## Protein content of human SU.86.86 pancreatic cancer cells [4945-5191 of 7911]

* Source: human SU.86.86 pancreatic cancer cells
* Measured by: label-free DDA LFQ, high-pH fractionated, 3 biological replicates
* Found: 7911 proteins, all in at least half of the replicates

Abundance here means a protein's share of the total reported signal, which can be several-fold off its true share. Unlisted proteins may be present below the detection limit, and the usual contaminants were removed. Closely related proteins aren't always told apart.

* ARL6IP1 (ADP-ribosylation factor-like protein 6-interacting protein 1) [Q15041] [9 ppm]
* DNAJC17 (DnaJ homolog subfamily C member 17) [Q9NVM6] [9 ppm]
* EIF4E2 (Eukaryotic translation initiation factor 4E type 2) [O60573] [9 ppm]
* JPH2 (Junctophilin-2) [Q9BR39] [9 ppm]
* COX10 (Protoheme IX farnesyltransferase, mitochondrial) [Q12887] [9 ppm]
* MED11 (Mediator of RNA polymerase II transcription subunit 11) [Q9P086] [9 ppm]
* ERCC4 (DNA repair endonuclease XPF) [Q92889] [9 ppm]
* NFATC2 (Nuclear factor of activated T-cells, cytoplasmic 2) [Q13469] [9 ppm]
* ZBTB10 (Zinc finger and BTB domain-containing protein 10) [Q96DT7] [9 ppm]
* MME (Neprilysin) [P08473] [9 ppm]
* IFT27 (Intraflagellar transport protein 27 homolog) [Q9BW83] [9 ppm]
* MED10 (Mediator of RNA polymerase II transcription subunit 10) [Q9BTT4] [9 ppm]
* SAP30 (Histone deacetylase complex subunit SAP30) [O75446] [8.9 ppm]
* POLR2I (DNA-directed RNA polymerase II subunit RPB9) [P36954] [8.9 ppm]
* ERN2 (Serine/threonine-protein kinase/endoribonuclease IRE2) [Q76MJ5] [8.9 ppm]
* B3GLCT (Beta-1,3-glucosyltransferase) [Q6Y288] [8.9 ppm]
* RPS6KB2 (Ribosomal protein S6 kinase beta-2) [Q9UBS0] [8.9 ppm]
* ANTXR1 (Anthrax toxin receptor 1) [Q9H6X2] [8.9 ppm]
* MTNAP1 (Mitochondrial nucleoid-associated protein 1) [Q9BSJ5] [8.9 ppm]
* DLG5 (Disks large homolog 5) [Q8TDM6] [8.9 ppm]
* PAXIP1 (PAX-interacting protein 1) [Q6ZW49] [8.9 ppm]
* MRPL52 (Large ribosomal subunit protein mL52) [Q86TS9] [8.9 ppm]
* ZDHHC17 (Palmitoyltransferase ZDHHC17) [Q8IUH5] [8.9 ppm]
* FBXO7 (F-box only protein 7) [Q9Y3I1] [8.9 ppm]
* COMMD4 (COMM domain-containing protein 4) [Q9H0A8] [8.9 ppm]
* MTARC1 (Mitochondrial amidoxime-reducing component 1) [Q5VT66] [8.9 ppm]
* ALG8 (Dolichyl pyrophosphate Glc1Man9GlcNAc2 alpha-1,3-glucosyltransferase) [Q9BVK2] [8.9 ppm]
* FERRY3 (Ferry endosomal RAB5 effector complex subunit 3) [Q9NQ89] [8.9 ppm]
* MEF2D (Myocyte-specific enhancer factor 2D) [Q14814] [8.9 ppm]
* TIMM22 (Mitochondrial import inner membrane translocase subunit Tim22) [Q9Y584] [8.9 ppm]
* TGS1 (Trimethylguanosine synthase) [Q96RS0] [8.8 ppm]
* ADAT1 (tRNA-specific adenosine deaminase 1) [Q9BUB4] [8.8 ppm]
* CARD19 (Caspase recruitment domain-containing protein 19) [Q96LW7] [8.8 ppm]
* LRRC8D (Volume-regulated anion channel subunit LRRC8D) [Q7L1W4] [8.8 ppm]
* PSPH (Phosphoserine phosphatase) [P78330] [8.8 ppm]
* INO80 (Chromatin-remodeling ATPase INO80) [Q9ULG1] [8.8 ppm]
* FNTB (Protein farnesyltransferase subunit beta) [P49356] [8.8 ppm]
* NDUFAB1 (Acyl carrier protein, mitochondrial) [O14561] [8.8 ppm]
* BARD1 (BRCA1-associated RING domain protein 1) [Q99728] [8.8 ppm]
* NR2C2 (Nuclear receptor subfamily 2 group C member 2) [P49116] [8.8 ppm]
* NEK7 (Serine/threonine-protein kinase Nek7) [Q8TDX7] [8.8 ppm]
* MIER1 (Mesoderm induction early response protein 1) [Q8N108] [8.8 ppm]
* ARMCX2 (Armadillo repeat-containing X-linked protein 2) [Q7L311] [8.8 ppm]
* NSRP1 (Nuclear speckle splicing regulatory protein 1) [Q9H0G5] [8.8 ppm]
* NCDN (Neurochondrin) [Q9UBB6] [8.8 ppm]
* CIAO2A (Cytosolic iron-sulfur assembly component 2A) [Q9H5X1] [8.8 ppm]
* PLEKHG2 (Pleckstrin homology domain-containing family G member 2) [Q9H7P9] [8.7 ppm]
* VMA21 (Vacuolar ATPase assembly integral membrane protein VMA21) [Q3ZAQ7] [8.7 ppm]
* SYNRG (Synergin gamma) [Q9UMZ2] [8.7 ppm]
* VPS72 (Vacuolar protein sorting-associated protein 72 homolog) [Q15906] [8.7 ppm]
* GLTP (Glycolipid transfer protein) [Q9NZD2] [8.7 ppm]
* SLC12A4 (Solute carrier family 12 member 4) [Q9UP95] [8.7 ppm]
* C11orf54 (Ester hydrolase C11orf54) [Q9H0W9] [8.7 ppm]
* LRCH1 (Leucine-rich repeat and calponin homology domain-containing protein 1) [Q9Y2L9] [8.7 ppm]
* NECTIN3 (Nectin-3) [Q9NQS3] [8.7 ppm]
* MPZL2 (Myelin protein zero-like protein 2) [O60487] [8.7 ppm]
* YIPF5 (Protein YIPF5) [Q969M3] [8.6 ppm]
* PAG1 (Phosphoprotein associated with glycosphingolipid-enriched microdomains 1) [Q9NWQ8] [8.6 ppm]
* PTPN3 (Tyrosine-protein phosphatase non-receptor type 3) [P26045] [8.6 ppm]
* SURF2 (Surfeit locus protein 2) [Q15527] [8.6 ppm]
* BCOR (BCL-6 corepressor) [Q6W2J9] [8.6 ppm]
* DNAJC15 (DnaJ homolog subfamily C member 15) [Q9Y5T4] [8.6 ppm]
* CEP164 (Centrosomal protein of 164 kDa) [Q9UPV0] [8.6 ppm]
* ARHGEF7 (Rho guanine nucleotide exchange factor 7) [Q14155] [8.6 ppm]
* GGT7 (Glutathione hydrolase 7) [Q9UJ14] [8.6 ppm]
* CCNYL1 (Cyclin-Y-like protein 1) [Q8N7R7] [8.6 ppm]
* CALB2 (Calretinin) [P22676] [8.6 ppm]
* IGFBP4 (Insulin-like growth factor-binding protein 4) [P22692] [8.6 ppm]
* DGLUCY (D-glutamate cyclase, mitochondrial) [Q7Z3D6] [8.6 ppm]
* CDIPT (CDP-diacylglycerol--inositol 3-phosphatidyltransferase) [O14735] [8.6 ppm]
* PHLDB1 (Pleckstrin homology-like domain family B member 1) [Q86UU1] [8.5 ppm]
* KNSTRN (Small kinetochore-associated protein) [Q9Y448] [8.5 ppm]
* COMMD3 (COMM domain-containing protein 3) [Q9UBI1] [8.5 ppm]
* DROSHA (Ribonuclease 3) [Q9NRR4] [8.5 ppm]
* DIAPH3 (Protein diaphanous homolog 3) [Q9NSV4] [8.5 ppm]
* DDA1 (DET1- and DDB1-associated protein 1) [Q9BW61] [8.5 ppm]
* PKN3 (Serine/threonine-protein kinase N3) [Q6P5Z2] [8.5 ppm]
* STARD10 (START domain-containing protein 10) [Q9Y365] [8.5 ppm]
* TEX30 (Testis-expressed protein 30) [Q5JUR7] [8.5 ppm]
* CABIN1 (Calcineurin-binding protein cabin-1) [Q9Y6J0] [8.5 ppm]
* MAGI1 (Membrane-associated guanylate kinase, WW and PDZ domain-containing protein 1) [Q96QZ7] [8.5 ppm]
* CCDC43 (Coiled-coil domain-containing protein 43) [Q96MW1] [8.5 ppm]
* ANKRD50 (Ankyrin repeat domain-containing protein 50) [Q9ULJ7] [8.5 ppm]
* CCNB2 (G2/mitotic-specific cyclin-B2) [O95067] [8.5 ppm]
* CCDC9B (Coiled-coil domain-containing protein 9B) [Q6ZUT6] [8.4 ppm]
* KANSL1 (KAT8 regulatory NSL complex subunit 1) [Q7Z3B3] [8.4 ppm]
* AP3B2 (AP-3 complex subunit beta-2) [Q13367] [8.4 ppm]
* SLC41A3 (Solute carrier family 41 member 3) [Q96GZ6] [8.4 ppm]
* BACE2 (Beta-secretase 2) [Q9Y5Z0] [8.4 ppm]
* PDK3 ([Pyruvate dehydrogenase (acetyl-transferring)] kinase isozyme 3, mitochondrial) [Q15120] [8.4 ppm]
* ATG16L1 (Autophagy-related protein 16-1) [Q676U5] [8.4 ppm]
* PIP4K2A (Phosphatidylinositol 5-phosphate 4-kinase type-2 alpha) [P48426] [8.4 ppm]
* SEMA4C (Semaphorin-4C) [Q9C0C4] [8.4 ppm]
* APIP (Methylthioribulose-1-phosphate dehydratase) [Q96GX9] [8.3 ppm]
* UBE2V2 (Ubiquitin-conjugating enzyme E2 variant 2) [Q15819] [8.3 ppm]
* BRD9 (Bromodomain-containing protein 9) [Q9H8M2] [8.3 ppm]
* PPRC1 (Peroxisome proliferator-activated receptor gamma coactivator-related protein 1) [Q5VV67] [8.3 ppm]
* MAPKAPK2 (MAP kinase-activated protein kinase 2) [P49137] [8.3 ppm]
* HUS1 (Checkpoint protein HUS1) [O60921] [8.3 ppm]
* PNKD (Probable thioesterase PNKD) [Q8N490] [8.3 ppm]
* HS1BP3 (HCLS1-binding protein 3) [Q53T59] [8.3 ppm]
* UBXN6 (UBX domain-containing protein 6) [Q9BZV1] [8.3 ppm]
* TMEM237 (Transmembrane protein 237) [Q96Q45] [8.3 ppm]
* NXT1 (NTF2-related export protein 1) [Q9UKK6] [8.3 ppm]
* TTC7A (Tetratricopeptide repeat protein 7A) [Q9ULT0] [8.3 ppm]
* QNG1 (Queuosine 5'-phosphate N-glycosylase/hydrolase) [Q5T6V5] [8.3 ppm]
* MITD1 (MIT domain-containing protein 1) [Q8WV92] [8.3 ppm]
* PTPRA (Receptor-type tyrosine-protein phosphatase alpha) [P18433] [8.3 ppm]
* PAK1 (Serine/threonine-protein kinase PAK 1) [Q13153] [8.3 ppm]
* R3HDM1 (R3H domain-containing protein 1) [Q15032] [8.3 ppm]
* CKS1B (Cyclin-dependent kinases regulatory subunit 1) [P61024] [8.3 ppm]
* SLC7A6 (Y+L amino acid transporter 2) [Q92536] [8.3 ppm]
* LGALS9 (Galectin-9) [O00182] [8.3 ppm]
* PARP12 (Protein mono-ADP-ribosyltransferase PARP12) [Q9H0J9] [8.3 ppm]
* RAB6B (Ras-related protein Rab-6B) [Q9NRW1] [8.3 ppm]
* TMEM62 (Transmembrane protein 62) [Q0P6H9] [8.3 ppm]
* CCNY (Cyclin-Y) [Q8ND76] [8.2 ppm]
* RNASEH1 (Ribonuclease H1) [O60930] [8.2 ppm]
* PI4K2B (Phosphatidylinositol 4-kinase type 2-beta) [Q8TCG2] [8.2 ppm]
* NEDD1 (Protein NEDD1) [Q8NHV4] [8.2 ppm]
* GGA2 (ADP-ribosylation factor-binding protein GGA2) [Q9UJY4] [8.2 ppm]
* RBX1 (E3 ubiquitin-protein ligase RBX1) [P62877] [8.2 ppm]
* ZCCHC17 (Zinc finger CCHC domain-containing protein 17) [Q9NP64] [8.2 ppm]
* SRSF4 (Serine/arginine-rich splicing factor 4) [Q08170] [8.2 ppm]
* TIMM17A (Mitochondrial import inner membrane translocase subunit Tim17-A) [Q99595] [8.2 ppm]
* PFN2 (Profilin-2) [P35080] [8.2 ppm]
* C2CD2 (C2 domain-containing protein 2) [Q9Y426] [8.2 ppm]
* MRPS18C (Small ribosomal subunit protein bS18m) [Q9Y3D5] [8.2 ppm]
* OSGEPL1 (tRNA N6-adenosine threonylcarbamoyltransferase, mitochondrial) [Q9H4B0] [8.2 ppm]
* ASH1L (Histone-lysine N-methyltransferase ASH1L) [Q9NR48] [8.2 ppm]
* OMA1 (Metalloendopeptidase OMA1, mitochondrial) [Q96E52] [8.2 ppm]
* RRAGA (Ras-related GTP-binding protein A) [Q7L523] [8.2 ppm]
* TSEN34 (tRNA-splicing endonuclease subunit Sen34) [Q9BSV6] [8.1 ppm]
* FAM120B (Constitutive coactivator of peroxisome proliferator-activated receptor gamma) [Q96EK7] [8.1 ppm]
* APTX (Aprataxin) [Q7Z2E3] [8.1 ppm]
* LRP11 (Low-density lipoprotein receptor-related protein 11) [Q86VZ4] [8.1 ppm]
* MCTP2 (Multiple C2 and transmembrane domain-containing protein 2) [Q6DN12] [8.1 ppm]
* UBE2Q1 (Ubiquitin-conjugating enzyme E2 Q1) [Q7Z7E8] [8.1 ppm]
* FLYWCH2 (FLYWCH family member 2) [Q96CP2] [8.1 ppm]
* BORCS7 (BLOC-1-related complex subunit 7) [Q96B45] [8.1 ppm]
* BAD (Bcl2-associated agonist of cell death) [Q92934] [8.1 ppm]
* TBC1D10B (TBC1 domain family member 10B) [Q4KMP7] [8.1 ppm]
* GDPD3 (Lysophospholipase D GDPD3) [Q7L5L3] [8.1 ppm]
* DTNB (Dystrobrevin beta) [O60941] [8.1 ppm]
* COX17 (Cytochrome c oxidase copper chaperone) [Q14061] [8.1 ppm]
* TPRG1L (Tumor protein p63-regulated gene 1-like protein) [Q5T0D9] [8.1 ppm]
* PYURF (Protein preY, mitochondrial) [Q96I23] [8.1 ppm]
* ATP2B4 (Plasma membrane calcium-transporting ATPase 4) [P23634] [8.1 ppm]
* KLF3 (Krueppel-like factor 3) [P57682] [8.1 ppm]
* DDX59 (Probable ATP-dependent RNA helicase DDX59) [Q5T1V6] [8.1 ppm]
* RASA2 (Ras GTPase-activating protein 2) [Q15283] [8.1 ppm]
* PIKFYVE (1-phosphatidylinositol 3-phosphate 5-kinase) [Q9Y2I7] [8.1 ppm]
* TADA3 (Transcriptional adapter 3) [O75528] [8 ppm]
* PRPS2 (Ribose-phosphate pyrophosphokinase 2) [P11908] [8 ppm]
* DNAJA4 (DnaJ homolog subfamily A member 4) [Q8WW22] [8 ppm]
* MAX (Protein max) [P61244] [8 ppm]
* NRF1 (Nuclear respiratory factor 1) [Q16656] [8 ppm]
* MANSC1 (MANSC domain-containing protein 1) [Q9H8J5] [8 ppm]
* RALGAPB (Ral GTPase-activating protein subunit beta) [Q86X10] [8 ppm]
* MED30 (Mediator of RNA polymerase II transcription subunit 30) [Q96HR3] [8 ppm]
* NRP2 (Neuropilin-2) [O60462] [8 ppm]
* TMEM259 (Membralin) [Q4ZIN3] [8 ppm]
* SMPDL3B (Acid sphingomyelinase-like phosphodiesterase 3b) [Q92485] [8 ppm]
* VIPAS39 (Spermatogenesis-defective protein 39 homolog) [Q9H9C1] [7.9 ppm]
* NFIB (Nuclear factor 1 B-type) [O00712] [7.9 ppm]
* NUDCD3 (NudC domain-containing protein 3) [Q8IVD9] [7.9 ppm]
* LIN9 (Protein lin-9 homolog) [Q5TKA1] [7.9 ppm]
* DVL2 (Segment polarity protein dishevelled homolog DVL-2) [O14641] [7.9 ppm]
* TM7SF3 (Transmembrane 7 superfamily member 3) [Q9NS93] [7.9 ppm]
* ZNF143 (Zinc finger protein 143) [P52747] [7.9 ppm]
* ANKRD11 (Ankyrin repeat domain-containing protein 11) [Q6UB99] [7.9 ppm]
* CDC42BPG (Serine/threonine-protein kinase MRCK gamma) [Q6DT37] [7.9 ppm]
* VRK3 (Serine/threonine-protein kinase VRK3) [Q8IV63] [7.9 ppm]
* ERI3 (ERI1 exoribonuclease 3) [O43414] [7.9 ppm]
* NECTIN1 (Nectin-1) [Q15223] [7.9 ppm]
* TRMT11 (tRNA (guanine(10)-N(2))-methyltransferase TRMT11) [Q7Z4G4] [7.9 ppm]
* SNX12 (Sorting nexin-12) [Q9UMY4] [7.9 ppm]
* CRELD1 (Protein disulfide isomerase CRELD1) [Q96HD1] [7.9 ppm]
* ANKS6 (Ankyrin repeat and SAM domain-containing protein 6) [Q68DC2] [7.9 ppm]
* LANCL1 (Glutathione S-transferase LANCL1) [O43813] [7.9 ppm]
* GINS4 (DNA replication complex GINS protein SLD5) [Q9BRT9] [7.8 ppm]
* JAGN1 (Protein jagunal homolog 1) [Q8N5M9] [7.8 ppm]
* BCAP29 (B-cell receptor-associated protein 29) [Q9UHQ4] [7.8 ppm]
* RAB33B (Ras-related protein Rab-33B) [Q9H082] [7.8 ppm]
* COMMD2 (COMM domain-containing protein 2) [Q86X83] [7.8 ppm]
* B3GALNT1 (UDP-GalNAc:beta-1,3-N-acetylgalactosaminyltransferase 1) [O75752] [7.8 ppm]
* GPC6 (Glypican-6) [Q9Y625] [7.8 ppm]
* ATE1 (Arginyl-tRNA--protein transferase 1) [O95260] [7.8 ppm]
* OCRL (Inositol polyphosphate 5-phosphatase OCRL) [Q01968] [7.8 ppm]
* COMMD8 (COMM domain-containing protein 8) [Q9NX08] [7.8 ppm]
* KDM1B (Lysine-specific histone demethylase 2) [Q8NB78] [7.8 ppm]
* KAT5 (Histone acetyltransferase KAT5) [Q92993] [7.8 ppm]
* SFXN2 (Sideroflexin-2) [Q96NB2] [7.8 ppm]
* PRDM10 (PR domain zinc finger protein 10) [Q9NQV6] [7.8 ppm]
* COMTD1 (Catechol O-methyltransferase domain-containing protein 1) [Q86VU5] [7.8 ppm]
* CHEK1 (Serine/threonine-protein kinase Chk1) [O14757] [7.8 ppm]
* SELENOH (Selenoprotein H) [Q8IZQ5] [7.7 ppm]
* RAD54B (DNA repair and recombination protein RAD54B) [Q9Y620] [7.7 ppm]
* FRK (Tyrosine-protein kinase FRK) [P42685] [7.7 ppm]
* COQ4 (Ubiquinone biosynthesis protein COQ4 homolog, mitochondrial) [Q9Y3A0] [7.7 ppm]
* NDUFV3 (NADH dehydrogenase [ubiquinone] flavoprotein 3, mitochondrial) [P56181] [7.7 ppm]
* MLLT3 (Protein AF-9) [P42568] [7.7 ppm]
* EBAG9 (Receptor-binding cancer antigen expressed on SiSo cells) [O00559] [7.7 ppm]
* RABGGTB (Geranylgeranyl transferase type-2 subunit beta) [P53611] [7.7 ppm]
* DNAAF10 (Dynein axonemal assembly factor 10) [Q96MX6] [7.7 ppm]
* CENPQ (Centromere protein Q) [Q7L2Z9] [7.7 ppm]
* CLSPN (Claspin) [Q9HAW4] [7.7 ppm]
* TBC1D5 (TBC1 domain family member 5) [Q92609] [7.7 ppm]
* ARHGEF12 (Rho guanine nucleotide exchange factor 12) [Q9NZN5] [7.7 ppm]
* WWP2 (NEDD4-like E3 ubiquitin-protein ligase WWP2) [O00308] [7.7 ppm]
* TMLHE (Trimethyllysine dioxygenase, mitochondrial) [Q9NVH6] [7.7 ppm]
* JMJD1C (Probable JmjC domain-containing histone demethylation protein 2C) [Q15652] [7.7 ppm]
* RAB17 (Ras-related protein Rab-17) [Q9H0T7] [7.7 ppm]
* RFX5 (DNA-binding protein RFX5) [P48382] [7.7 ppm]
* GCAT (2-amino-3-ketobutyrate coenzyme A ligase, mitochondrial) [O75600] [7.6 ppm]
* FURIN (Furin) [P09958] [7.6 ppm]
* DGAT1 (Diacylglycerol O-acyltransferase 1) [O75907] [7.6 ppm]
* ABRAXAS2 (BRISC complex subunit Abraxas 2) [Q15018] [7.6 ppm]
* TTC5 (Tetratricopeptide repeat protein 5) [Q8N0Z6] [7.6 ppm]
* YBEY (Endoribonuclease YbeY) [P58557] [7.6 ppm]
* BLZF1 (Golgin-45) [Q9H2G9] [7.6 ppm]
* SINHCAF (SIN3-HDAC complex-associated factor) [Q9NP50] [7.6 ppm]
* KRTCAP3 (Keratinocyte-associated protein 3) [Q53RY4] [7.6 ppm]
* CLN6 (Ceroid-lipofuscinosis neuronal protein 6) [Q9NWW5] [7.6 ppm]
* IGFBP2 (Insulin-like growth factor-binding protein 2) [P18065] [7.6 ppm]
* NCOA2 (Nuclear receptor coactivator 2) [Q15596] [7.6 ppm]
* OSTC (Oligosaccharyltransferase complex subunit OSTC) [Q9NRP0] [7.6 ppm]
* NCOA3 (Nuclear receptor coactivator 3) [Q9Y6Q9] [7.6 ppm]
* DHX34 (Probable ATP-dependent RNA helicase DHX34) [Q14147] [7.6 ppm]
* RAB24 (Ras-related protein Rab-24) [Q969Q5] [7.6 ppm]
* NT5C3B (7-methylguanosine phosphate-specific 5'-nucleotidase) [Q969T7] [7.6 ppm]
* TDP1 (Tyrosyl-DNA phosphodiesterase 1) [Q9NUW8] [7.5 ppm]
* PRKD2 (Serine/threonine-protein kinase D2) [Q9BZL6] [7.5 ppm]
* ZNF644 (Zinc finger protein 644) [Q9H582] [7.5 ppm]
* SENP6 (Sentrin-specific protease 6) [Q9GZR1] [7.5 ppm]
* FPGS (Folylpolyglutamate synthase, mitochondrial) [Q05932] [7.5 ppm]
* AFG2B (ATPase family gene 2 protein homolog B) [Q9BVQ7] [7.5 ppm]
* ALDH5A1 (Succinate-semialdehyde dehydrogenase, mitochondrial) [P51649] [7.5 ppm]
* CMPK2 (UMP-CMP kinase 2, mitochondrial) [Q5EBM0] [7.5 ppm]
* PPM1F (Protein phosphatase 1F) [P49593] [7.5 ppm]
* SCIN (Scinderin) [Q9Y6U3] [7.5 ppm]
* GPD1L (Glycerol-3-phosphate dehydrogenase 1-like protein) [Q8N335] [7.5 ppm]
* FN3KRP (Ketosamine-3-kinase) [Q9HA64] [7.5 ppm]
* C1orf198 (Uncharacterized protein C1orf198) [Q9H425] [7.5 ppm]
* UBE2T (Ubiquitin-conjugating enzyme E2 T) [Q9NPD8] [7.5 ppm]
* DPH5 (Diphthine methyl ester synthase) [Q9H2P9] [7.5 ppm]
* C11orf68 (UPF0696 protein C11orf68) [Q9H3H3] [7.5 ppm]